orf19.7386 – 39S ribosomal protein L1, mitochondrial in Candida albicans

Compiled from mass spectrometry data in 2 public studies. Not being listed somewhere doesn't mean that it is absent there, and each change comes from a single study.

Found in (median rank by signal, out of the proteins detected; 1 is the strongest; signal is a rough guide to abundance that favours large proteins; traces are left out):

- cultured cells [no. 1400 of 3300 (1 study)]
- bone marrow-derived macrophages (Mus musculus with Candida albicans) [no. 4100 of 9300 (1 study)]

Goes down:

- Lee medium vs YNB minimal medium — Candida albicans SC5314 cells — 2.1x (n=4)